# Labeo rohita ROHU_030328 40S ribosomal S16

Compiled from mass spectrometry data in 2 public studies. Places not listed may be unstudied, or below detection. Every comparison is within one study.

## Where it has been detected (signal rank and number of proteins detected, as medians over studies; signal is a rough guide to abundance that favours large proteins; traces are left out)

kidney | #130 of 820 (1 study)
kidney (Labeo rohita with Edwardsiella tarda) | #180 of 660 (1 study)
intestine | #470 of 2000 (1 study)